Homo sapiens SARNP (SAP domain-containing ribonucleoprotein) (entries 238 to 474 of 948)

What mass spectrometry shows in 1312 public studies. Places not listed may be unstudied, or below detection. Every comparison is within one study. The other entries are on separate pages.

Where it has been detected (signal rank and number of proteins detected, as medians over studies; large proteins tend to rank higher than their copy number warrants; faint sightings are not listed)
• SaOS-2 cells: no. 730 of 5400 (2 studies, 390 to 1100)
• melanoma: no. 860 of 7300 (3 studies, 700 to 1600)
• fibroblasts (Homo sapiens with human cytomegalovirus): no. 810 of 6600 (1 study)
• HSC-6 cells: no. 570 of 3200 (1 study)
• gingival fibroblasts (Homo sapiens with Human alphaherpesvirus 1): no. 730 of 5200 (1 study)
• OCI cells: no. 540 of 2900 (1 study)
• esophagus: no. 690 of 4600 (4 studies, 590 to 1100)
• blood outgrowth endothelial cells: no. 930 of 8300 (1 study)
• T24 cells: no. 560 of 3000 (3 studies, 360 to 680)
• 1321N1 cells: no. 1100 of 11000 (1 study)
• U251 cells: no. 750 of 5400 (3 studies, 510 to 1100)
• HCT116 cells: no. 700 of 4700 (30 studies, middle half 560 to 910)
• pancreatic duct-like organoids: no. 730 of 5200 (2 studies, 510 to 960)
• MCF10A cells: no. 600 of 3400 (11 studies, middle half 490 to 870)
• iPSC-derived retinal pigment epithelium: no. 900 of 7600 (1 study)
• nasal epithelium ALI culture (Homo sapiens with Severe acute respiratory syndrome coronavirus 2): no. 680 of 4300 (1 study)
• mammary xenograft tumor (Homo sapiens with Mus musculus): no. 930 of 8100 (1 study)
• prostate cancer cells: no. 870 of 7100 (3 studies, 470 to 910)
• ERα-CALUX cells: no. 710 of 4700 (1 study)
• A549 cells: no. 820 of 6200 (27 studies, middle half 650 to 1100)
• A549 cells (Homo sapiens with Influenza A virus): no. 880 of 7100 (4 studies, 740 to 940)
• C1R cells: no. 490 of 2200 (1 study)
• Mast97 cells: no. 980 of 8700 (1 study)
• amniotic fluid cells: no. 550 of 2700 (1 study)
• MOLT-16 cells: no. 610 of 3400 (1 study)
• microglia: no. 900 of 7200 (1 study)
• KM12 cells: no. 780 of 5500 (2 studies, 650 to 920)
• Huh7 cells (Homo sapiens with Poliovirus): no. 450 of 1800 (1 study)
• HEK293T cells (Homo sapiens with Human immunodeficiency virus 1): no. 300 of 800 (1 study)
• brainstem organoids: no. 580 of 3000 (1 study)
• RPTEC/TERT1 cells: no. 620 of 3300 (2 studies, 570 to 670)
• oral squamous cell carcinoma: no. 720 of 4600 (1 study)
• ACHN cells: no. 620 of 3400 (1 study)
• NBL-S cells: no. 670 of 3900 (1 study)
• RKO cells: no. 700 of 4200 (7 studies, 620 to 930)
• Caki-2 cells: no. 620 of 3300 (1 study)
• astrocytes: no. 680 of 4000 (3 studies, 410 to 1800)
• OCI-AML2 cells: no. 720 of 4400 (1 study)
• testicular peritubular cells: no. 550 of 2600 (2 studies, 500 to 600)
• peripheral blood leukocytes: no. 690 of 4100 (1 study)
• lung airway cells: no. 420 of 1500 (1 study)
• endothelial colony forming cells: no. 1000 of 8300 (1 study)
• low-grade serous ovarian carcinoma cell lines: no. 810 of 5500 (1 study)
• AML blasts: no. 840 of 5800 (2 studies, 620 to 1000)
• striatum: no. 320 of 840 (1 study)
• MKL-1 cells (Homo sapiens with Merkel cell polyomavirus): no. 700 of 3900 (1 study)
• cerebellar white matter: no. 330 of 890 (1 study)
• U937 cells: no. 820 of 5400 (4 studies, 460 to 1600)
• umbilical vein endothelial cells: no. 720 of 4100 (6 studies, 620 to 1300)
• Huh-7 Lunet cells: no. 580 of 2700 (1 study)
• prostate cancer organoids: no. 940 of 7100 (1 study)
• induced neurons: no. 870 of 6100 (5 studies, 390 to 2200)
• monocytes: no. 610 of 2900 (4 studies, 540 to 1400)
• COR-L24 cells: no. 1000 of 8500 (1 study)
• aortic endothelial cells: no. 880 of 6100 (2 studies, 680 to 1100)
• HL-60 cells: no. 700 of 3800 (5 studies, 340 to 1700)
• iPSC-derived midbrain progenitor cells: no. 920 of 6700 (1 study)
• lentoid bodies: no. 1100 of 8700 (1 study)
• NCM460 cells: no. 420 of 1300 (1 study)
• AGS cells: no. 820 of 5300 (3 studies, 590 to 1000)
• A375 cells: no. 840 of 5400 (12 studies, middle half 660 to 920)
• patient-derived glioblastoma cells: no. 730 of 4100 (1 study)
• iPSC-derived neural cells: no. 1000 of 8300 (1 study)
• HGEK-16 gingival keratinocytes: no. 640 of 3100 (1 study)
• LN-18 cells: no. 550 of 2300 (1 study)
• NB1 cells: no. 1000 of 8300 (2 studies, 540 to 1600)
• hepatic progenitor cells: no. 670 of 3400 (1 study)
• iPSC-derived cortical neurons: no. 860 of 5500 (2 studies, 380 to 1300)
• DAOY cells: no. 890 of 5900 (2 studies, 630 to 1200)
• KURAMOCHI cells: no. 830 of 5100 (1 study)
• cortical neurons: no. 540 of 2200 (1 study)
• SW480 and SW620 cells: no. 700 of 3700 (1 study)
• rectal cancer: no. 740 of 4000 (1 study)
• 293T cells: no. 860 of 5400 (2 studies, 770 to 940)
• ovarian clear cell carcinoma cells: no. 910 of 6100 (1 study)
• bone marrow: no. 730 of 3800 (2 studies, 450 to 1000)
• HUVEC: no. 930 of 6300 (6 studies, 550 to 1500)
• NALM-6 cells: no. 1100 of 8100 (1 study)
• Huh7 cells (Homo sapiens with Severe acute respiratory syndrome coronavirus 2): no. 910 of 5900 (2 studies, 870 to 950)
• KMS-34 cells: no. 810 of 4700 (1 study)
• DKFZ-BT66 cells: no. 900 of 5700 (1 study)
• BJ-5ta cells: no. 950 of 6400 (1 study)
• LNCaP cells: no. 840 of 5000 (6 studies, 750 to 1900)
• Expi293F cells: no. 700 of 3400 (1 study)
• SQ20B cells: no. 680 of 3200 (1 study)
• pancreatic ductal adenocarcinoma xenograft (Homo sapiens with Mus musculus): no. 640 of 2800 (1 study)
• ECRF24 cells: no. 700 of 3300 (1 study)
• glioblastoma cells: no. 730 of 3600 (5 studies, 610 to 2100)
• endometrial organoids: no. 400 of 1100 (1 study)
• hepatocyte-like cells: no. 700 of 3300 (1 study)
• iPSC-derived dopaminergic neurons: no. 1100 of 8800 (1 study)
• Huh7 cells (Homo sapiens with MERS coronavirus): no. 1000 of 6900 (1 study)
• tumor: no. 970 of 6200 (1 study)
• SK-MEL-28 cells: no. 1000 of 7000 (2 studies, 970 to 1100)
• ReN-derived astrocytes: no. 590 of 2300 (1 study)
• oral squamous cell carcinoma tissue: no. 510 of 1700 (1 study)
• MDA-MB-231 cells: no. 790 of 4200 (37 studies, middle half 550 to 1200)
• epithelium overlying fibroblastic foci: no. 620 of 2500 (1 study)
• CD34+ bone marrow cells: no. 790 of 4100 (1 study)
• induced hepatocytes: no. 950 of 5900 (1 study)
• midbrain organoids: no. 820 of 4400 (2 studies, 540 to 1100)
• breast tumor: no. 690 of 3100 (8 studies, middle half 550 to 800)
• carotid artery: no. 580 of 2200 (1 study)
• ACH-3P cells: no. 630 of 2600 (1 study)
• PEO1 cells: no. 990 of 6300 (1 study)
• SeAx cells: no. 740 of 3500 (1 study)
• 451Lu cells: no. 790 of 4000 (1 study)
• pancreatic neuroendocrine neoplasm: no. 1000 of 7000 (1 study)
• adrenal gland: no. 1000 of 6900 (2 studies, 1000 to 1100)
• ovarian carcinoma: no. 830 of 4400 (1 study)
• trophoblast stem cells: no. 910 of 5200 (2 studies, 570 to 1200)
• A375R cells: no. 950 of 5600 (1 study)
• MDA-MB-435 cells: no. 570 of 2000 (1 study)
• HFFF-TERT fibroblasts (Homo sapiens with Vaccinia virus): no. 1100 of 6900 (2 studies, 880 to 1200)
• cortical organoids: no. 880 of 4800 (5 studies, 480 to 1400)
• IMR-32 cells: no. 710 of 3200 (1 study)
• OV81.2 cells: no. 1100 of 7200 (1 study)
• HT-1080 cells: no. 900 of 5000 (5 studies, 460 to 1900)
• coronary artery endothelial cells: no. 870 of 4700 (3 studies, 250 to 890)
• glomeruli: no. 790 of 3800 (2 studies, 780 to 800)
• HFFF-TERT fibroblasts: no. 1100 of 6900 (2 studies, 900 to 1200)
• Huh7 cells (Homo sapiens with Zika virus): no. 550 of 1800 (1 study)
• OCI-AML3 cells: no. 840 of 4200 (2 studies, 810 to 860)
• stem cell-derived cerebral organoids: no. 960 of 5600 (1 study)
• HGEK-16 gingival keratinocytes (Homo sapiens with Aggregatibacter aphrophilus with Aggregatibacter actinomycetemcomitans): no. 750 of 3300 (1 study)
• THP-1 macrophages: no. 890 of 4800 (9 studies, middle half 820 to 920)
• dermal lymphatic endothelial cells: no. 880 of 4600 (1 study)
• MIA PaCa-2 cells: no. 930 of 5100 (13 studies, middle half 580 to 1100)
• blood neutrophils: no. 800 of 3800 (9 studies, middle half 750 to 1400)
• PL45 cells: no. 650 of 2500 (1 study)
• H292 cells: no. 530 of 1700 (1 study)
• AsPC-1 cells: no. 820 of 4000 (3 studies, 680 to 2000)
• SNU-387 cells: no. 1000 of 6300 (2 studies, 440 to 1600)
• SW1463 cells: no. 1200 of 8600 (1 study)
• MOLM-13 cells: no. 820 of 3800 (3 studies, 680 to 890)
• LM3 cells: no. 960 of 5300 (1 study)
• CHLA-266 cells: no. 700 of 2700 (1 study)
• skeletal muscle organoids: no. 400 of 920 (1 study)
• gingival epithelial cells: no. 450 of 1100 (1 study)
• OMM2.3 cells: no. 780 of 3300 (1 study)
• duodenum: no. 490 of 1300 (2 studies, 280 to 710)
• H1944 cells: no. 700 of 2700 (1 study)
• MCF7 cells: no. 880 of 4200 (29 studies, middle half 530 to 1100)
• 143B cells: no. 910 of 4500 (1 study)
• H226 cells: no. 760 of 3100 (1 study)
• blastocyst: no. 1000 of 5800 (1 study)
• low-density neutrophils: no. 780 of 3200 (1 study)
• MDA-MB-231-LM2 cells: no. 1000 of 5600 (1 study)
• mammary epithelial and breast cancer cell lines: no. 900 of 4300 (1 study)
• SK-HEP-1 cells: no. 830 of 3600 (1 study)
• Huh7 cells (Homo sapiens with Dengue virus): no. 590 of 1800 (1 study)
• HMC3 cells: no. 1200 of 8100 (2 studies, 220 to 2300)
• A549 cells (Homo sapiens with Influenza B virus): no. 1000 of 5300 (1 study)
• colorectal cancer organoids: no. 940 of 4600 (4 studies, 420 to 1500)
• SUIT-2 cells: no. 670 of 2300 (2 studies, 640 to 690)
• HFFF-TERT fibroblasts (Homo sapiens with Human betaherpesvirus 5): no. 1200 of 7000 (2 studies, 1000 to 1300)
• HEK293T cells (Homo sapiens with Human immunodeficiency virus 2): no. 400 of 820 (1 study)
• SNU-C5 cells: no. 1200 of 8000 (1 study)
• transplanted colon organoids: no. 960 of 4700 (1 study)
• HPAF-II cells: no. 730 of 2700 (3 studies, 290 to 830)
• AC16 cells (Homo sapiens with Severe acute respiratory syndrome coronavirus 2): no. 920 of 4400 (1 study)
• Ewing sarcoma xenograft tumors (Homo sapiens with Mus musculus): no. 1000 of 5600 (1 study)
• breast cell lines: no. 680 of 2300 (1 study)
• tumor interstitial fluid: no. 670 of 2200 (1 study)
• pericytes: no. 1100 of 6500 (1 study)
• differentiated SH-SY5Y cells: no. 520 of 1300 (1 study)
• BT-549 cells: no. 990 of 4800 (3 studies, 520 to 1500)
• PANC-1 and stellate cell co-culture: no. 670 of 2200 (1 study)
• NCI-H1975 cells: no. 1100 of 5500 (2 studies, 870 to 1200)
• H1688 cells: no. 670 of 2200 (1 study)
• HGEK-16 gingival keratinocytes (Homo sapiens with Aggregatibacter aphrophilus): no. 830 of 3300 (1 study)
• SK-N-SH cells: no. 830 of 3300 (1 study)
• Capan-2 cells: no. 710 of 2400 (3 studies, 550 to 940)
• Caco-2 cells (Homo sapiens with Severe acute respiratory syndrome coronavirus 2): no. 1000 of 5100 (4 studies, 710 to 1600)
• thyroid gland: no. 770 of 2800 (2 studies, 650 to 890)
• SU-DIPGXIII cells: no. 740 of 2600 (1 study)
• lung: no. 910 of 3900 (8 studies, middle half 720 to 1300)
• SF188 cells: no. 770 of 2800 (1 study)
• SNU-C5 cells (Homo sapiens with Escherichia coli): no. 1400 of 9100 (1 study)
• skin fibroblasts: no. 940 of 4100 (9 studies, middle half 800 to 1400)
• T47D cells: no. 960 of 4300 (8 studies, middle half 840 to 1100)
• THP-1 macrophages (Homo sapiens with Vaccinia virus): no. 1300 of 7200 (1 study)
• ascending colon: no. 700 of 2300 (1 study)
• HaCaT cells: no. 710 of 2300 (8 studies, middle half 620 to 900)
• stem cell-derived cardiomyocyte aggregates: no. 940 of 4000 (1 study)
• MUTZ-3 cells: no. 970 of 4200 (1 study)
• U2OS cells: no. 1100 of 5000 (17 studies, middle half 910 to 1500)
• HaCaT cells (Homo sapiens with Human alphaherpesvirus 1): no. 1100 of 5800 (1 study)
• dermal fibroblasts: no. 1100 of 5300 (10 studies, middle half 680 to 1700)
• KGN cells: no. 960 of 4100 (3 studies, 940 to 1100)
• bronchoalveolar lavage fluid: no. 670 of 2000 (1 study)
• Patu-T cells: no. 790 of 2800 (1 study)
• SK-N-SH cells (Homo sapiens with Japanese encephalitis virus): no. 850 of 3200 (1 study)
• neutrophils: no. 830 of 3000 (4 studies, 290 to 1700)
• BT-20 cells: no. 950 of 4000 (1 study)
• tumor pericytes: no. 1100 of 5600 (1 study)
• keratinocytes: no. 970 of 4100 (6 studies, 880 to 1400)
• trophectoderm stem cells: no. 840 of 3000 (1 study)
• N/TERT-1 keratinocytes: no. 1300 of 6900 (1 study)
• Huh1 cells: no. 1200 of 5900 (2 studies, 460 to 1900)
• PC-3 and PC-3M cells: no. 790 of 2600 (1 study)
• dental pulp stem cells: no. 1000 of 4400 (1 study)
• HPAC cells: no. 760 of 2400 (3 studies, 730 to 1600)
• MKN45 cells: no. 760 of 2400 (1 study)
• NCI-H2030 cells: no. 1200 of 5600 (2 studies, 640 to 1700)
• A549-ACE2 cells: no. 1100 of 5400 (2 studies, 950 to 1300)
• SCC-25 cells: no. 890 of 3300 (1 study)
• WM-266-4 cells: no. 780 of 2500 (1 study)
• pancreas: no. 940 of 3600 (6 studies, 320 to 2100)
• Caco-2 cells: no. 1100 of 4900 (6 studies, 730 to 3300)
• JSQ-3 cells: no. 900 of 3300 (1 study)
• SK-N-SH cells (Homo sapiens with West Nile virus): no. 900 of 3200 (1 study)
• H1792 cells: no. 860 of 2900 (1 study)
• HFF-1 cells: no. 1100 of 4700 (4 studies, 530 to 1600)
• iPSC-derived cardiomyocytes: no. 900 of 3200 (5 studies, 480 to 1400)
• enteroids: no. 1300 of 6300 (1 study)
• MKN cells: no. 760 of 2200 (1 study)
• hCMEC/D3 cells: no. 1200 of 5500 (2 studies, 890 to 1500)
• luminal progenitor cells: no. 1200 of 5800 (1 study)
• epidermal keratinocytes: no. 930 of 3400 (2 studies, 370 to 1500)
• T-ALL cells: no. 740 of 2100 (1 study)
• OE19 cells: no. 920 of 3200 (1 study)
• UMRC-2 cells: no. 790 of 2400 (1 study)
• epidermis of skin equivalent: no. 980 of 3700 (1 study)
• CFPAC-1 cells: no. 750 of 2200 (2 studies, 740 to 760)
• A549-ACE2 cells (Homo sapiens with Severe acute respiratory syndrome coronavirus 2): no. 1200 of 5400 (2 studies, 960 to 1400)
• valve interstitial cells: no. 1400 of 7600 (1 study)
• aortic valve: no. 1000 of 3800 (1 study)
• gastric tumor tissue immune cells: no. 660 of 1600 (1 study)
• MDA-MB-468 cells: no. 1200 of 5600 (3 studies, 790 to 1300)
• B cells: no. 800 of 2400 (2 studies, 240 to 1400)
• fibroblasts: no. 1200 of 5700 (6 studies, 470 to 2200)
• skin organoid epidermis: no. 1400 of 7100 (1 study)
• intestine: no. 790 of 2400 (2 studies, 370 to 1200)
• cardiac organoids: no. 1200 of 5200 (2 studies, 740 to 1600)
• bone marrow plasma cells: no. 1000 of 3900 (1 study)
• RT-112 cells: no. 830 of 2600 (2 studies, 240 to 1400)